# PHYKPL 5-phosphohydroxy-L-lysine phospho-lyase in Sus scrofa

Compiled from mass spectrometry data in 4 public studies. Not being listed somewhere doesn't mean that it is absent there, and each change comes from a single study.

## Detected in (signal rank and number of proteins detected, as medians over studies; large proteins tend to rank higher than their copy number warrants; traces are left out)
• pancreas	#3900 of 6500 (2 studies, 3800 to 4000)
• pituitary gland	#4100 of 6400 (1 study)
• pancreatic ductal organoids	#5700 of 8300 (1 study)